== site-specific DNA-methyltransferase (adenine-specific) (hsdM_2), Helicobacter pylori ==

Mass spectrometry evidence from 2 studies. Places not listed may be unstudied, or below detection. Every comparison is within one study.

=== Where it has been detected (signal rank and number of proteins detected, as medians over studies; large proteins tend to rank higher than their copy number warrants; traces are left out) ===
* cultured cells  #880 of 1900 (2 studies, 590 to 1200)

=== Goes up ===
* shaving supernatant of live Helicobacter pylori strain J99 cells | trypsin shaving vs no trypsin, 10 min, unfixed cells | 2.8× (n=4)
* shaving supernatant of live Helicobacter pylori strain J99 cells | trypsin shaving vs no trypsin, 20 min, unfixed cells | 3.7× (n=4)
* shaving supernatant of live Helicobacter pylori strain J99 cells | trypsin shaving vs no trypsin, 30 min, unfixed cells | 4.6× (n=4)
* shaving supernatant of live Helicobacter pylori strain J99 cells | trypsin shaving vs no trypsin, 30 min, PFA-fixed cells | 1.7× (n=4)